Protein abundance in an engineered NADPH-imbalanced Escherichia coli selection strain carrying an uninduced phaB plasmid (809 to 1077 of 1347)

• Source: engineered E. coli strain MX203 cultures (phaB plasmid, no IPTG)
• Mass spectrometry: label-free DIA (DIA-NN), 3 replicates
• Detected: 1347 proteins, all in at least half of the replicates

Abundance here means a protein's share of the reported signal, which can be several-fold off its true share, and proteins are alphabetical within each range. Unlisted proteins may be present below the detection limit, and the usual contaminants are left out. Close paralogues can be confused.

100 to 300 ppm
arcB (Aerobic respiration control sensor protein ArcB); codA (Cytosine deaminase); cpxA (Sensor histidine kinase CpxA); cysM (Cysteine synthase B); fur (Ferric uptake regulation protein); galE (UDP-glucose 4-epimerase); gmhB (D-glycero-beta-D-manno-heptose-1,7-bisphosphate 7-phosphatase); gnsB (Protein GnsB); guaC (GMP reductase); hdeB (Acid stress chaperone HdeB); iscU (Iron-sulfur cluster assembly scaffold protein IscU); kdsD (Arabinose 5-phosphate isomerase KdsD); mpl (UDP-N-acetylmuramate--L-alanyl-gamma-D-glutamyl-meso-2,6-diaminoheptandioate ligase); nadR (Trifunctional NAD biosynthesis/regulator protein NadR); nlpA (Lipoprotein 28); purE (N5-carboxyaminoimidazole ribonucleotide mutase); rhlE (ATP-dependent RNA helicase RhlE); ribC (Riboflavin synthase); rsuA (Ribosomal small subunit pseudouridine synthase A); sbp (Sulfate-binding protein); smpB (SsrA-binding protein); tehB (Tellurite methyltransferase); thiF (Sulfur carrier protein ThiS adenylyltransferase); trkA (Trk system potassium uptake protein TrkA).
ugpB (sn-glycerol-3-phosphate-binding periplasmic protein UgpB); ugpQ (Glycerophosphodiester phosphodiesterase, cytoplasmic); uvrC (UvrABC system protein C); xthA (Exodeoxyribonuclease III); yahO (Uncharacterized protein YahO); ycaR (UPF0434 protein YcaR); yciI (Protein YciI); yciK (Uncharacterized oxidoreductase YciK); ydeJ (Protein YdeJ); yeaO (Uncharacterized protein YeaO); yfeX (Dye-decolorizing peroxidase YfeX); yqjG (Glutathionyl-hydroquinone reductase YqjG); ytfQ (Galactofuranose-binding protein YtfQ).

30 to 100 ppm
add (Adenosine deaminase); agp (Glucose-1-phosphatase); aldB (Aldehyde dehydrogenase B); apaG (Protein ApaG); apt (Adenine phosphoribosyltransferase); argC (N-acetyl-gamma-glutamyl-phosphate reductase); aroB (3-dehydroquinate synthase); aroD (3-dehydroquinate dehydratase); aroH (Phospho-2-dehydro-3-deoxyheptonate aldolase, Trp-sensitive); asnA (Aspartate--ammonia ligase); atpC (ATP synthase epsilon chain); bioA (Adenosylmethionine-8-amino-7-oxononanoate aminotransferase); chaB (Putative cation transport regulator ChaB); corC (Magnesium and cobalt efflux protein CorC); cpoB (Cell division coordinator CpoB); crl (Sigma factor-binding protein Crl); cueO (Multicopper oxidase CueO); cydB (Cytochrome bd-I ubiquinol oxidase subunit 2).
cydC (Glutathione/L-cysteine transport system ATP-binding/permease protein CydC); cysB (HTH-type transcriptional regulator CysB); cysH (Phosphoadenosine 5'-phosphosulfate reductase); cysN (Sulfate adenylyltransferase subunit 1); dapE (Succinyl-diaminopimelate desuccinylase); darP (Dual-action ribosomal maturation protein DarP); ddlA (D-alanine--D-alanine ligase A); deaD (ATP-dependent RNA helicase DeaD); def (Peptide deformylase); dhaM (PEP-dependent dihydroxyacetone kinase, phosphoryl donor subunit DhaM); dnaX (DNA polymerase III subunit tau); dosC (Diguanylate cyclase DosC); dppD (Dipeptide transport ATP-binding protein DppD); dsbC (Thiol:disulfide interchange protein DsbC); dut (Deoxyuridine 5'-triphosphate nucleotidohydrolase); ecnB (Entericidin B); eco (Ecotin); erfK (Probable L,D-transpeptidase ErfK/SrfK).
fabY (Probable acyltransferase FabY); fadL (Long-chain fatty acid transport protein); fcl (GDP-L-fucose synthase); folA (Dihydrofolate reductase); folX (Dihydroneopterin triphosphate 2'-epimerase); fpr (Flavodoxin/ferredoxin--NADP reductase); frdA (Fumarate reductase flavoprotein subunit); fruA (PTS system fructose-specific EIIB'BC component); frvR (Putative frv operon regulatory protein); ftsX (Cell division protein FtsX); fumC (Fumarate hydratase class II); galK (Galactokinase); gcvP (Glycine dehydrogenase (decarboxylating)); glaH (Glutarate 2-hydroxylase); glcG (Protein GlcG); gldA (Glycerol dehydrogenase); glnB (Nitrogen regulatory protein P-II 1); glnD (Bifunctional uridylyltransferase/uridylyl-removing enzyme).
glnE (Bifunctional glutamine synthetase adenylyltransferase/adenylyl-removing enzyme); glnQ (Glutamine transport ATP-binding protein GlnQ); gloA (Lactoylglutathione lyase); gloB (Hydroxyacylglutathione hydrolase GloB); glpK (Glycerol kinase); gntT (High-affinity gluconate transporter); gpmI (2,3-bisphosphoglycerate-independent phosphoglycerate mutase); gpr (L-glyceraldehyde 3-phosphate reductase); grxC (Glutaredoxin 3); gshA (Glutamate--cysteine ligase); hisA (1-(5-phosphoribosyl)-5-[(5-phosphoribosylamino)methylideneamino] imidazole-4-carboxamide isomerase); hisF (Imidazole glycerol phosphate synthase subunit HisF); hisH (Imidazole glycerol phosphate synthase subunit HisH); hslV (ATP-dependent protease subunit HslV); hxpA (Hexitol phosphatase A); hxpB (Hexitol phosphatase B); ibaG (Acid stress protein IbaG); ilvA (L-threonine dehydratase biosynthetic IlvA).
ispB (Octaprenyl diphosphate synthase); kdgR (HTH-type transcriptional regulator KdgR); ldcA (Murein tetrapeptide carboxypeptidase); lgt (Phosphatidylglycerol--prolipoprotein diacylglyceryl transferase); ligA (DNA ligase); livK (Leucine-specific-binding protein); lolD (Lipoprotein-releasing system ATP-binding protein LolD); lolE (Lipoprotein-releasing system transmembrane protein LolE); lptA (Lipopolysaccharide export system protein LptA); lptE (LPS-assembly lipoprotein LptE); lpxA (Acyl-[acyl-carrier-protein]--UDP-N-acetylglucosamine O-acyltransferase); mak (Fructokinase); malQ (4-alpha-glucanotransferase); mdoD (Glucans biosynthesis protein D); miaB (tRNA-2-methylthio-N(6)-dimethylallyladenosine synthase); mlaB (Intermembrane phospholipid transport system binding protein MlaB); mlaF (Intermembrane phospholipid transport system ATP-binding protein MlaF); mnaT (L-amino acid N-acyltransferase MnaT).
moaE (Molybdopterin synthase catalytic subunit); modF (ABC transporter ATP-binding protein ModF); mppA (Periplasmic murein peptide-binding protein MppA); mraZ (Transcriptional regulator MraZ); msrB (Peptide methionine sulfoxide reductase MsrB); murA (UDP-N-acetylglucosamine 1-carboxyvinyltransferase); nadA (Quinolinate synthase); nagD (Ribonucleotide monophosphatase NagD); narP (Nitrate/nitrite response regulator protein NarP); ndh (Type II NADH:quinone oxidoreductase); nlpD (Murein hydrolase activator NlpD); nlpI (Lipoprotein NlpI); nnr (Bifunctional NAD(P)H-hydrate repair enzyme Nnr); nrdA (Ribonucleoside-diphosphate reductase 1 subunit alpha); nrdB (Ribonucleoside-diphosphate reductase 1 subunit beta); nudE (ADP compounds hydrolase NudE); nuoH (NADH-quinone oxidoreductase subunit H); nuoL (NADH-quinone oxidoreductase subunit L).
obgE (GTPase ObgE/CgtA); orn (Oligoribonuclease); paoC (Aldehyde oxidoreductase molybdenum-binding subunit PaoC); patD (Gamma-aminobutyraldehyde dehydrogenase); pncC (Nicotinamide-nucleotide amidohydrolase PncC); potA (Spermidine/putrescine import ATP-binding protein PotA); ppsR (Phosphoenolpyruvate synthase regulatory protein); pqiB (Intermembrane transport protein PqiB); prfA (Peptide chain release factor RF1); prmB (Ribosomal protein uL3 glutamine methyltransferase); proX (Glycine betaine/proline betaine-binding periplasmic protein); prpC (2-methylcitrate synthase); pspB (Phage shock protein B); pth (Peptidyl-tRNA hydrolase); purD (Phosphoribosylamine--glycine ligase); purK (N5-carboxyaminoimidazole ribonucleotide synthase); pxpB (5-oxoprolinase subunit B); pxpC (5-oxoprolinase subunit C).
pyrD (Dihydroorotate dehydrogenase (quinone)); pyrI (Aspartate carbamoyltransferase regulatory chain); qorB (Quinone oxidoreductase 2); queC (7-cyano-7-deazaguanine synthase); queF (NADPH-dependent 7-cyano-7-deazaguanine reductase); raiA (Ribosome-associated inhibitor A); ravA (Regulatory ATPase RavA); rclA (Probable pyridine nucleotide-disulfide oxidoreductase RclA); rfbC (dTDP-4-dehydrorhamnose 3,5-epimerase); ribD (Riboflavin biosynthesis protein RibD); ribF (Bifunctional riboflavin kinase/FMN adenylyltransferase); rimJ ([Ribosomal protein uS5]-alanine N-acetyltransferase); rlmL (Ribosomal RNA large subunit methyltransferase K/L); rluD (Ribosomal large subunit pseudouridine synthase D); rng (Ribonuclease G); rnpA (Ribonuclease P protein component); rpmE (Large ribosomal subunit protein bL31); rpoE (ECF RNA polymerase sigma-E factor).
rpoN (RNA polymerase sigma-54 factor); rpoS (RNA polymerase sigma factor RpoS); rraB (Regulator of ribonuclease activity B); rsmA (Ribosomal RNA small subunit methyltransferase A); rsmB (Ribosomal RNA small subunit methyltransferase B); rsmC (Ribosomal RNA small subunit methyltransferase C); rstA (Transcriptional regulatory protein RstA); rutA (Pyrimidine monooxygenase RutA); sbmC (DNA gyrase inhibitor); sdhC (Succinate dehydrogenase cytochrome b556 subunit); sdhD (Succinate dehydrogenase hydrophobic membrane anchor subunit); serB (Phosphoserine phosphatase); speC (Constitutive ornithine decarboxylase); sppA (Protease 4); sufC (Probable ATP-dependent transporter SufC); sufS (Cysteine desulfurase); tdh (L-threonine 3-dehydrogenase); tesA (Thioesterase 1/protease 1/lysophospholipase L1).
tesB (Acyl-CoA thioesterase 2); thiL (Thiamine-monophosphate kinase); thyA (Thymidylate synthase); tolQ (Tol-Pal system protein TolQ); trmB (tRNA (guanine-N(7)-)-methyltransferase); trpR (Trp operon repressor); tsaE (tRNA threonylcarbamoyladenosine biosynthesis protein TsaE); tyrR (HTH-type transcriptional regulatory protein TyrR); ubiF (3-demethoxyubiquinol 3-hydroxylase); ubiI (2-octaprenylphenol hydroxylase); ubiK (Ubiquinone biosynthesis accessory factor UbiK); udk (Uridine kinase); uspD (Universal stress protein D); uup (ATP-binding protein Uup); uvrD (DNA helicase II); wecE (dTDP-4-amino-4,6-dideoxygalactose transaminase); wzzE (ECA polysaccharide chain length modulation protein); yagU (Inner membrane protein YagU).
yajL (Protein/nucleic acid deglycase 3); ybaB (Nucleoid-associated protein YbaB); ybbA (Uncharacterized ABC transporter ATP-binding protein YbbA); ybeL (Uncharacterized protein YbeL); ybfF (Esterase YbfF); ycbJ (Uncharacterized protein YcbJ); ycdX (Probable phosphatase YcdX); yceH (UPF0502 protein YceH); ycgM (Oxaloacetate tautomerase YcgM); yciF (Protein YciF); ycjG (L-Ala-D/L-Glu epimerase); ydcL (Uncharacterized lipoprotein YdcL); ydcS (Bifunctional polyhydroxybutyrate synthase / ABC transporter periplasmic binding protein); ydhS (Uncharacterized protein YdhS); ydiZ (Uncharacterized protein YdiZ); yeaD (Putative glucose-6-phosphate 1-epimerase); yeaH (UPF0229 protein YeaH); yecM (Protein YecM).
yeeN (Probable transcriptional regulatory protein YeeN); yegP (UPF0339 protein YegP); yeiG (S-formylglutathione hydrolase YeiG); yejK (Nucleoid-associated protein YejK); yejM (Inner membrane protein YejM); yfbR (5'-deoxynucleotidase YfbR); yfcZ (UPF0381 protein YfcZ); yfeY (Uncharacterized protein YfeY); yfgD (Uncharacterized protein YfgD); ygfB (UPF0149 protein YgfB); yggS (Pyridoxal phosphate homeostasis protein); ygiF (Inorganic triphosphatase); yhbW (Luciferase-like monooxygenase); yhfA (Protein YhfA); yhgF (Protein YhgF); yhhX (Uncharacterized oxidoreductase YhhX); yicH (AsmA family protein YicH); yigB (5-amino-6-(5-phospho-D-ribitylamino)uracil phosphatase YigB).
yihX (Alpha-D-glucose 1-phosphate phosphatase YihX); yiiM (Protein YiiM); yjbH (Uncharacterized lipoprotein YjbH); yjdM (Protein YjdM); yjdN (Protein YjdN); yjiA (Zinc chaperone YjiA); yncE (Uncharacterized protein YncE); ynfB (UPF0482 protein YnfB); yohF (Uncharacterized oxidoreductase YohF); yqcA (Flavodoxin YqcA); yqfB (N(4)-acetylcytidine amidohydrolase); yqgE (UPF0301 protein YqgE); yraQ (UPF0718 protein YraQ); ytfP (Gamma-glutamylcyclotransferase family protein YtfP); zapA (Cell division protein ZapA); zipA (Cell division protein ZipA).